Title: H43I07.2, RPOLD domain-containing protein in Caenorhabditis elegans

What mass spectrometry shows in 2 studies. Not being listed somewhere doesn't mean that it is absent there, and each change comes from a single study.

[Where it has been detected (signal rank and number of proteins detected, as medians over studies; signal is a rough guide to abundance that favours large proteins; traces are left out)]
• L4 larva [no. 1200 of 6000 (1 study)]
• whole body [no. 1200 of 5800 (2 studies, 1000 to 1400)]

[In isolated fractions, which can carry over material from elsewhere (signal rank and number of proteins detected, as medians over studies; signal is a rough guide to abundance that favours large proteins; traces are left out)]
• L4 larva, mitochondria [no. 1100 of 5900 (1 study)]